ERO1A (ERO1-like protein alpha), Bos taurus [A5PJN2]

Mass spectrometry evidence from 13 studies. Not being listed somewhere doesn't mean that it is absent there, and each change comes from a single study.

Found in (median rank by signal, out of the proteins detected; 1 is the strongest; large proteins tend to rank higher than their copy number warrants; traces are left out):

- rumen epithelium; #440 of 3000 (1 study)
- cumulus cells; #420 of 2100 (1 study)
- myoblasts; #660 of 4800 (1 study)
- granulosa cells; #1300 of 4100 (1 study)
- anterior pituitary; #1500 of 3800 (1 study)
- blastocyst; #1200 of 2200 (2 studies, 1000 to 1300)
- kidney; #1900 of 5200 (1 study)
- 8-12 cell embryo; #1100 of 1600 (1 study)
- arcuate nucleus; #1900 of 4300 (1 study)
- submandibular gland; #1700 of 3100 (1 study)
- MDBK cells (Bos taurus with Caprine alphaherpesvirus 1); #1700 of 3100 (1 study)
- MDBK cells; #1800 of 3100 (1 study)
- testis; #2100 of 4400 (1 study)

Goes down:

- TNFα/IL-6/sIL-6R cytokines vs untreated, in culture medium of knee articular cartilage explants from 1-2-week-old calves: 3.3-fold (n=3)
- injury plus cytokines vs untreated, in culture medium of knee articular cartilage explants from 1-2-week-old calves: 8.5-fold (n=3)